# Isoaspartyl peptidase/L-asparaginase (ASRGL1) in Bos taurus

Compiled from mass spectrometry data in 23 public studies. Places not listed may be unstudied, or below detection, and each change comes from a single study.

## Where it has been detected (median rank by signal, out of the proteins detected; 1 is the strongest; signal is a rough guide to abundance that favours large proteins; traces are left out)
• sperm  rank 46 of 1700 (3 studies, 33 to 51)
• granulosa cells  rank 150 of 4100 (1 study)
• kidney  rank 260 of 5200 (1 study)
• milk somatic cells  rank 160 of 1500 (1 study)
• testis  rank 500 of 4400 (1 study)
• oocytes  rank 200 of 700 (2 studies, 190 to 210)
• rumen wall  rank 200 of 560 (1 study)
• liver  rank 250 of 720 (1 study)
• vitreous humor  rank 330 of 1200 (1 study)
• corpus luteum  rank 400 of 1700 (1 study)
• MDBK cells  rank 560 of 3100 (1 study)
• MDBK cells (Bos taurus with Caprine alphaherpesvirus 1)  rank 580 of 3100 (1 study)
• endometrial epithelial cells  rank 450 of 1700 (1 study)
• arcuate nucleus  rank 770 of 4300 (1 study)
• embryo  rank 590 of 1700 (1 study)
• 4-6 cell embryo  rank 620 of 1600 (1 study)
• anterior pituitary  rank 1000 of 3800 (1 study)
• blastocyst  rank 800 of 2200 (2 studies, 430 to 1200)
• 8-12 cell embryo  rank 700 of 1600 (1 study)
• rumen epithelium  rank 980 of 3000 (1 study)
• cumulus cells  rank 960 of 2100 (1 study)
• submandibular gland  rank 1300 of 3100 (1 study)

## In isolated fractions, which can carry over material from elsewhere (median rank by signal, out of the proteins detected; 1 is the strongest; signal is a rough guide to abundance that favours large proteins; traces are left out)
• endometrium, decellularized extracellular matrix  rank 130 of 1900 (1 study)
• oviduct, decellularized extracellular matrix  rank 160 of 2500 (1 study)
• ovarian cortex, decellularized extracellular matrix  rank 150 of 1900 (1 study)
• ovarian medulla, decellularized extracellular matrix  rank 220 of 2200 (1 study)

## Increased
• estrous cycle day >18 vs day 13-17 (regression), in corpus luteum of German Fleckvieh dairy cows: 2.1× (n=8)